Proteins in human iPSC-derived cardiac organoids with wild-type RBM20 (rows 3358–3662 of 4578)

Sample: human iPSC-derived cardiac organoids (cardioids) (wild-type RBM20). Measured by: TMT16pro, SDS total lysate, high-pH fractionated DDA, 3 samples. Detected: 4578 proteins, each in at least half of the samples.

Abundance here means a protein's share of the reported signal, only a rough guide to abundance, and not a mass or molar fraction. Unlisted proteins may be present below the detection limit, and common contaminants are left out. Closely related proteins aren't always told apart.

NIF3-like protein 1 (NIF3L1): 22 ppm; D-glucuronyl C5-epimerase (GLCE): 22 ppm; RING-type E3 ubiquitin-protein ligase PPIL2 (PPIL2): 22 ppm; p21-activated protein kinase-interacting protein 1 (PAK1IP1): 22 ppm; Nicotinate phosphoribosyltransferase (NAPRT): 22 ppm; Gamma-tubulin complex component 2 (TUBGCP2): 22 ppm; Transmembrane protein 41A (TMEM41A): 22 ppm; BRISC complex subunit Abraxas 2 (ABRAXAS2): 22 ppm; Scavenger receptor class A member 3 (SCARA3): 22 ppm.
Acetyl-coenzyme A synthetase 2-like, mitochondrial (ACSS1): 22 ppm; Sorting nexin-8 (SNX8): 22 ppm; Ras-related protein R-Ras2 (RRAS2): 22 ppm; Retinol dehydrogenase 10 (RDH10): 22 ppm; Selenoprotein N (SELENON): 22 ppm; Replication factor C subunit 3 (RFC3): 22 ppm; NF-kappa-B-repressing factor (NKRF): 22 ppm; Retinoblastoma-associated protein (RB1): 22 ppm; H(+)/Cl(-) exchange transporter 3 (CLCN3): 22 ppm.
Small ribosomal subunit protein mS26 (MRPS26): 22 ppm; Phosphatidylinositol-3,5-bisphosphate 3-phosphatase MTMR6 (MTMR6): 22 ppm; Bystin (BYSL): 22 ppm; Serine/threonine-protein kinase TBK1 (TBK1): 22 ppm; Nucleoporin Nup37 (NUP37): 22 ppm; Spectrin beta chain, non-erythrocytic 2 (SPTBN2): 22 ppm; Mitogen-activated protein kinase kinase kinase kinase 5 (MAP4K5): 22 ppm; Uncharacterized protein KIAA2013 (KIAA2013): 22 ppm; Rho guanine nucleotide exchange factor 12 (ARHGEF12): 22 ppm.
Myeloid-associated differentiation marker (MYADM): 22 ppm; Small ribosomal subunit protein mS33 (MRPS33): 22 ppm; Argininosuccinate synthase (ASS1): 22 ppm; Platelet-activating factor acetylhydrolase IB subunit alpha1 (PAFAH1B3): 22 ppm; WD repeat-containing protein 55 (WDR55): 22 ppm; Prostaglandin E synthase (PTGES): 22 ppm; Lysosomal protective protein (CTSA): 22 ppm; Protein PALS1 (PALS1): 22 ppm; SWI/SNF-related matrix-associated actin-dependent regulator of chromatin subfamily D member 1 (SMARCD1): 22 ppm.
Nucleolar pre-ribosomal-associated protein 1 (URB1): 22 ppm; Porphobilinogen deaminase (HMBS): 22 ppm; 4'-phosphopantetheine phosphatase (PANK4): 22 ppm; E3 ubiquitin-protein ligase TRIM47 (TRIM47): 21 ppm; Equilibrative nucleoside transporter 1 (SLC29A1): 21 ppm; Peptidyl-prolyl cis-trans isomerase C (PPIC): 21 ppm; Interferon-induced protein with tetratricopeptide repeats 5 (IFIT5): 21 ppm; Transcription factor Sp3 (SP3): 21 ppm; Protein phosphatase 1F (PPM1F): 21 ppm.
RILP-like protein 1 (RILPL1): 21 ppm; Proliferation marker protein Ki-67 (MKI67): 21 ppm; NADP-dependent malic enzyme (ME1): 21 ppm; Regulation of nuclear pre-mRNA domain-containing protein 2 (RPRD2): 21 ppm; N-acetylglucosamine-1-phosphotransferase subunits alpha/beta (GNPTAB): 21 ppm; Serine incorporator 5 (SERINC5): 21 ppm; Pleiotrophin (PTN): 21 ppm; Polyhomeotic-like protein 2 (PHC2): 21 ppm; Echinoderm microtubule-associated protein-like 1 (EML1): 21 ppm.
Cleavage and polyadenylation specificity factor subunit 4 (CPSF4): 21 ppm; Ataxin-2 (ATXN2): 21 ppm; Tetratricopeptide repeat protein 4 (TTC4): 21 ppm; DnaJ homolog subfamily B member 2 (DNAJB2): 21 ppm; Ornithine transcarbamylase, mitochondrial (OTC): 21 ppm; Glycoprotein endo-alpha-1,2-mannosidase (MANEA): 21 ppm; Iron-sulfur cluster assembly factor IBA57, mitochondrial (IBA57): 21 ppm; F-box/LRR-repeat protein 20 (FBXL20): 21 ppm; Exostosin-1 (EXT1): 21 ppm.
Solute carrier family 41 member 3 (SLC41A3): 21 ppm; ATP synthase mitochondrial F1 complex assembly factor 1 (ATPAF1): 21 ppm; Solute carrier family 35 member E3 (SLC35E3): 21 ppm; KIF-binding protein (KIFBP): 21 ppm; ATP-dependent (S)-NAD(P)H-hydrate dehydratase (NAXD): 21 ppm; Phospholipid-transporting ATPase IH (ATP11A): 21 ppm; LLGL scribble cell polarity complex component 2 (LLGL2): 21 ppm; Plakophilin-3 (PKP3): 21 ppm; Aldehyde dehydrogenase X, mitochondrial (ALDH1B1): 21 ppm.
V-type proton ATPase subunit G 1 (ATP6V1G1): 21 ppm; WD repeat-containing protein 48 (WDR48): 21 ppm; Epidermal growth factor receptor kinase substrate 8 (EPS8): 21 ppm; Clathrin light chain A (CLTA): 21 ppm; Out at first protein homolog (OAF): 21 ppm; Macrophage-capping protein (CAPG): 21 ppm; E3 ubiquitin-protein ligase UBR5 (UBR5): 21 ppm; Peroxisomal membrane protein 2 (PXMP2): 21 ppm; Heat shock-related 70 kDa protein 2 (HSPA2): 21 ppm.
Major prion protein (PRNP): 21 ppm; Cytochrome b-c1 complex subunit 7 (UQCRB): 21 ppm; Teneurin-3 (TENM3): 21 ppm; Wings apart-like protein homolog (WAPL): 21 ppm; Serine protease 23 (PRSS23): 21 ppm; H(+)/Cl(-) exchange transporter 7 (CLCN7): 21 ppm; Kinesin-like protein KIF3B (KIF3B): 21 ppm; Zinc finger CCCH domain-containing protein 14 (ZC3H14): 21 ppm; Arf-GAP with Rho-GAP domain, ANK repeat and PH domain-containing protein 3 (ARAP3): 21 ppm.
Probable oxidoreductase PXDNL (PXDNL): 21 ppm; Reticulon-2 (RTN2): 21 ppm; Type-1 angiotensin II receptor-associated protein (AGTRAP): 21 ppm; Protein FAM162A (FAM162A): 21 ppm; Gamma-taxilin (TXLNG): 21 ppm; Protein FRG1 (FRG1): 21 ppm; G-protein-signaling modulator 1 (GPSM1): 21 ppm; Trafficking protein particle complex subunit 3 (TRAPPC3): 21 ppm; SRSF protein kinase 1 (SRPK1): 21 ppm.
Arylsulfatase B (ARSB): 21 ppm; Scavenger receptor cysteine-rich type 1 protein M130 (CD163): 21 ppm; Transmembrane protein 181 (TMEM181): 21 ppm; Replication factor C subunit 5 (RFC5): 21 ppm; Thiol S-methyltransferase TMT1A (TMT1A): 21 ppm; Calcium-independent phospholipase A2-gamma (PNPLA8): 21 ppm; Pre-mRNA-splicing regulator WTAP (WTAP): 21 ppm; Myelin protein zero-like protein 1 (MPZL1): 21 ppm; Anaphase-promoting complex subunit 4 (ANAPC4): 21 ppm.
Zinc finger protein-like 1 (ZFPL1): 21 ppm; Microspherule protein 1 (MCRS1): 21 ppm; Carboxypeptidase Q (CPQ): 20 ppm; Serine/threonine-protein kinase 3 (STK3): 20 ppm; Solute carrier family 26 member 6 (SLC26A6): 20 ppm; E3 ubiquitin-protein ligase RNF123 (RNF123): 20 ppm; FAD synthase (FLAD1): 20 ppm; ADP-sugar pyrophosphatase (NUDT5): 20 ppm; Lysophospholipase D GDPD1 (GDPD1): 20 ppm.
m7GpppX diphosphatase (DCPS): 20 ppm; Serine/threonine-protein phosphatase 6 regulatory subunit 2 (PPP6R2): 20 ppm; Dehydrogenase/reductase SDR family member 1 (DHRS1): 20 ppm; Acyl-CoA-binding domain-containing protein 5 (ACBD5): 20 ppm; Protein RUFY3 (RUFY3): 20 ppm; N(6)-adenosine-methyltransferase catalytic subunit METTL3 (METTL3): 20 ppm; Novel acetylcholine receptor chaperone (TMEM35A): 20 ppm; E3 ubiquitin-protein ligase MIB2 (MIB2): 20 ppm; Peroxisomal acyl-coenzyme A oxidase 3 (ACOX3): 20 ppm.
Plexin-A2 (PLXNA2): 20 ppm; Vacuolar protein sorting-associated protein 26B (VPS26B): 20 ppm; POTE ankyrin domain family member F (POTEF): 20 ppm; Zinc finger protein 345 (ZNF345): 20 ppm; Phosphorylase b kinase gamma catalytic chain, liver/testis isoform (PHKG2): 20 ppm; [F-actin]-monooxygenase MICAL1 (MICAL1): 20 ppm; RNA-binding protein with multiple splicing (RBPMS): 20 ppm; Ribosome assembly protein METTL17, mitochondrial (METTL17): 20 ppm; Guided entry of tail-anchored proteins factor CAMLG (CAMLG): 20 ppm.
Transcription factor Gibbin (AHDC1): 20 ppm; NADPH:adrenodoxin oxidoreductase, mitochondrial (FDXR): 20 ppm; Immunoglobulin superfamily member 8 (IGSF8): 20 ppm; Nuclear pore complex protein Nup50 (NUP50): 20 ppm; Serine/threonine-protein kinase SMG1 (SMG1): 20 ppm; Zinc finger E-box-binding homeobox 2 (ZEB2): 20 ppm; Dipeptidase 1 (DPEP1): 20 ppm; Polycomb protein EED (EED): 20 ppm; Coiled-coil domain-containing protein 137 (CCDC137): 20 ppm.
Telomere length regulation protein TEL2 homolog (TELO2): 20 ppm; Pre-mRNA-splicing factor ATP-dependent RNA helicase PRP16 (DHX38): 20 ppm; Pleckstrin homology-like domain family B member 2 (PHLDB2): 20 ppm; Vang-like protein 1 (VANGL1): 20 ppm; DNA mismatch repair protein Msh3 (MSH3): 20 ppm; Gem-associated protein 4 (GEMIN4): 20 ppm; Origin recognition complex subunit 2 (ORC2): 20 ppm; Rho guanine nucleotide exchange factor 40 (ARHGEF40): 20 ppm; Pyridoxal phosphate homeostasis protein (PLPBP): 20 ppm.
Protein cholesin (CHLSN): 20 ppm; Small ribosomal subunit protein uS2m (MRPS2): 20 ppm; Gamma-tubulin complex component 3 (TUBGCP3): 20 ppm; Fructosamine-3-kinase (FN3K): 20 ppm; Medium-chain acyl-CoA ligase ACSF2, mitochondrial (ACSF2): 20 ppm; NADH dehydrogenase [ubiquinone] iron-sulfur protein 4, mitochondrial (NDUFS4): 20 ppm; PMS1 protein homolog 1 (PMS1): 19 ppm; Vacuolar protein sorting-associated protein 41 homolog (VPS41): 19 ppm; Pleckstrin homology domain-containing family A member 5 (PLEKHA5): 19 ppm.
Ubiquitin recognition factor in ER-associated degradation protein 1 (UFD1): 19 ppm; Lymphocyte function-associated antigen 3 (CD58): 19 ppm; Intraflagellar transport protein 81 homolog (IFT81): 19 ppm; Paraneoplastic antigen Ma3 (PNMA3): 19 ppm; Vesicle-associated membrane protein 8 (VAMP8): 19 ppm; Protein yippee-like 5 (YPEL5): 19 ppm; 5'-AMP-activated protein kinase subunit gamma-2 (PRKAG2): 19 ppm; DNA repair protein XRCC4 (XRCC4): 19 ppm; Uridine-cytidine kinase 2 (UCK2): 19 ppm.
Integrator complex subunit 9 (INTS9): 19 ppm; Armadillo-like helical domain-containing protein 3 (ARMH3): 19 ppm; RAD50-interacting protein 1 (RINT1): 19 ppm; Protein phosphatase 1 regulatory subunit 21 (PPP1R21): 19 ppm; Mediator of RNA polymerase II transcription subunit 17 (MED17): 19 ppm; Integral membrane protein GPR180 (GPR180): 19 ppm; Integrin alpha-9 (ITGA9): 19 ppm; Rapamycin-insensitive companion of mTOR (RICTOR): 19 ppm; Serine/threonine-protein phosphatase 2A 55 kDa regulatory subunit B delta isoform (PPP2R2D): 19 ppm.
Torsin-1A-interacting protein 2 (TOR1AIP2): 19 ppm; Sorting nexin-17 (SNX17): 19 ppm; E3 ubiquitin-protein ligase LRSAM1 (LRSAM1): 19 ppm; Tubulin--tyrosine ligase-like protein 12 (TTLL12): 19 ppm; Myeloid differentiation primary response protein MyD88 (MYD88): 19 ppm; Necdin (NDN): 19 ppm; 1-acyl-sn-glycerol-3-phosphate acyltransferase epsilon (AGPAT5): 19 ppm; Ephrin type-A receptor 7 (EPHA7): 19 ppm; Protein YIF1B (YIF1B): 19 ppm.
EPM2A-interacting protein 1 (EPM2AIP1): 19 ppm; PTB domain-containing engulfment adapter protein 1 (GULP1): 19 ppm; ADP-ribosylation factor-like protein 3 (ARL3): 19 ppm; Deoxyribose-phosphate aldolase (DERA): 19 ppm; Putative ATP-dependent RNA helicase DHX57 (DHX57): 19 ppm; Serine incorporator 1 (SERINC1): 19 ppm; Translation factor GUF1, mitochondrial (GUF1): 19 ppm; Brefeldin A-inhibited guanine nucleotide-exchange protein 1 (ARFGEF1): 19 ppm; Heparan-alpha-glucosaminide N-acetyltransferase (HGSNAT): 19 ppm.
1-phosphatidylinositol 4,5-bisphosphate phosphodiesterase beta-3 (PLCB3): 19 ppm; N-acylethanolamine-hydrolyzing acid amidase (NAAA): 19 ppm; Integrator complex subunit 10 (INTS10): 19 ppm; FAD-dependent oxidoreductase domain-containing protein 2 (FOXRED2): 19 ppm; Carbonic anhydrase 14 (CA14): 19 ppm; Protein MON2 homolog (MON2): 19 ppm; Diablo IAP-binding mitochondrial protein (DIABLO): 19 ppm; Geranylgeranyl transferase type-1 subunit beta (PGGT1B): 19 ppm; Receptor expression-enhancing protein 3 (REEP3): 19 ppm.
Transgelin (TAGLN): 19 ppm; Valine--tRNA ligase, mitochondrial (VARS2): 18 ppm; Cytochrome c oxidase copper chaperone (COX17): 18 ppm; Man(5)GlcNAc(2)-PP-dolichol translocation protein RFT1 (RFT1): 18 ppm; General transcription factor IIH subunit 2 (GTF2H2): 18 ppm; Cyclin-G-associated kinase (GAK): 18 ppm; Rab GTPase-activating protein 1-like (RABGAP1L): 18 ppm; EARP and GARP complex-interacting protein 1 (EIPR1): 18 ppm; Lysosomal phospholipase A and acyltransferase (PLA2G15): 18 ppm.
Mitogen-activated protein kinase 14 (MAPK14): 18 ppm; Uncharacterized protein C19orf47 (C19orf47): 18 ppm; Bcl-2 homologous antagonist/killer (BAK1): 18 ppm; Long-chain fatty acid transport protein 3 (SLC27A3): 18 ppm; Sorting nexin-30 (SNX30): 18 ppm; Retrotransposon-derived protein PEG10 (PEG10): 18 ppm; Protein AAR2 homolog (AAR2): 18 ppm; Protein SCAI (SCAI): 18 ppm; Ribosomal protein S6 kinase alpha-1 (RPS6KA1): 18 ppm.
General transcription factor 3C polypeptide 2 (GTF3C2): 18 ppm; Glutathione hydrolase 7 (GGT7): 18 ppm; Adaptin ear-binding coat-associated protein 2 (NECAP2): 18 ppm; 7SK snRNA methylphosphate capping enzyme (MEPCE): 18 ppm; CCR4-NOT transcription complex subunit 10 (CNOT10): 18 ppm; SUN domain-containing ossification factor (SUCO): 18 ppm; Phosphoinositide 3-kinase regulatory subunit 4 (PIK3R4): 18 ppm; Sarcosine dehydrogenase, mitochondrial (SARDH): 18 ppm; Threonine synthase-like 1 (THNSL1): 18 ppm.
FERM, ARHGEF and pleckstrin domain-containing protein 2 (FARP2): 18 ppm; Beta-1,4-galactosyltransferase 7 (B4GALT7): 18 ppm; DNA topoisomerase 3-beta-1 (TOP3B): 18 ppm; Nardilysin (NRDC): 18 ppm; Peptidyl-prolyl cis-trans isomerase-like 1 (PPIL1): 18 ppm; Hypoxia-inducible factor 1-alpha inhibitor (HIF1AN): 18 ppm; Integrin-linked kinase-associated serine/threonine phosphatase 2C (ILKAP): 18 ppm; Interstitial collagenase (MMP1): 18 ppm; Biorientation of chromosomes in cell division protein 1-like 1 (BOD1L1): 18 ppm.
CTP synthase 2 (CTPS2): 18 ppm; Complement C1s subcomponent (C1S): 18 ppm; Receptor for retinol uptake STRA6 (STRA6): 18 ppm; Septin-10 (SEPTIN10): 18 ppm; Transcription initiation factor TFIID subunit 6 (TAF6): 18 ppm; Intraflagellar transport protein 172 homolog (IFT172): 18 ppm; Lambda-crystallin homolog (CRYL1): 18 ppm; Lipase maturation factor 1 (LMF1): 18 ppm; LETM1 domain-containing protein 1 (LETMD1): 18 ppm.
Protein BUD31 homolog (BUD31): 18 ppm; Exportin-T (XPOT): 18 ppm; Small nuclear ribonucleoprotein F (SNRPF): 18 ppm; Sentrin-specific protease 7 (SENP7): 18 ppm; Galectin-8 (LGALS8): 18 ppm; TBC domain-containing protein kinase-like protein (TBCK): 18 ppm; NADH dehydrogenase [ubiquinone] 1 alpha subcomplex subunit 13 (NDUFA13): 18 ppm; Reticulophagy regulator 3 (RETREG3): 18 ppm; Sphingosine 1-phosphate receptor 3 (S1PR3): 18 ppm.
Probable RNA-binding protein 19 (RBM19): 18 ppm; DnaJ homolog subfamily B member 12 (DNAJB12): 17 ppm; Ubiquitin-like modifier-activating enzyme 7 (UBA7): 17 ppm; Exonuclease 3'-5' domain-containing protein 2 (EXD2): 17 ppm; Arf-GAP with SH3 domain, ANK repeat and PH domain-containing protein 3 (ASAP3): 17 ppm; Prolyl endopeptidase FAP (FAP): 17 ppm; Mitochondrial ornithine transporter 1 (SLC25A15): 17 ppm; Peroxisomal membrane protein PEX14 (PEX14): 17 ppm; Survival of motor neuron-related-splicing factor 30 (SMNDC1): 17 ppm.
Plexin-D1 (PLXND1): 17 ppm; Membrane cofactor protein (CD46): 17 ppm; Serine/threonine/tyrosine-interacting-like protein 2 (STYXL2): 17 ppm; Receptor-type tyrosine-protein phosphatase gamma (PTPRG): 17 ppm; Protein SCAF11 (SCAF11): 17 ppm; Protein HEXIM1 (HEXIM1): 17 ppm; Alanine aminotransferase 2 (GPT2): 17 ppm; DNA-directed RNA polymerase III subunit RPC3 (POLR3C): 17 ppm; Protein PRRC2C (PRRC2C): 17 ppm.
PDZ and LIM domain protein 1 (PDLIM1): 17 ppm; Monocyte differentiation antigen CD14 (CD14): 17 ppm; Centrosomal protein of 290 kDa (CEP290): 17 ppm; CTD small phosphatase-like protein 2 (CTDSPL2): 17 ppm; Leucine-rich repeat flightless-interacting protein 2 (LRRFIP2): 17 ppm; Ubiquitin carboxyl-terminal hydrolase 48 (USP48): 17 ppm; tRNA N6-adenosine threonylcarbamoyltransferase (OSGEP): 17 ppm; Periodic tryptophan protein 1 homolog (PWP1): 17 ppm; E3 ubiquitin-protein ligase UBR3 (UBR3): 17 ppm.
Asparaginyl-tRNA synthetase (NARS2): 17 ppm; Smad nuclear-interacting protein 1 (SNIP1): 17 ppm; Melanoma-associated antigen D4 (MAGED4): 17 ppm; Formylglycine-generating enzyme (SUMF1): 17 ppm; Negative elongation factor E (NELFE): 17 ppm; Menin (MEN1): 17 ppm; Guanine nucleotide exchange factor VAV2 (VAV2): 17 ppm; Eukaryotic translation initiation factor 3 subunit K (EIF3K): 17 ppm; Stromal membrane-associated protein 1 (SMAP1): 17 ppm.
Glucoside xylosyltransferase 1 (GXYLT1): 17 ppm; Sideroflexin-2 (SFXN2): 17 ppm; Growth arrest-specific protein 1 (GAS1): 17 ppm; Mesoderm-specific transcript homolog protein (MEST): 17 ppm; Guanylate cyclase soluble subunit alpha-1 (GUCY1A1): 17 ppm; Cell division cycle protein 23 homolog (CDC23): 17 ppm; Polypyrimidine tract-binding protein 3 (PTBP3): 17 ppm; Adenomatous polyposis coli protein (APC): 17 ppm.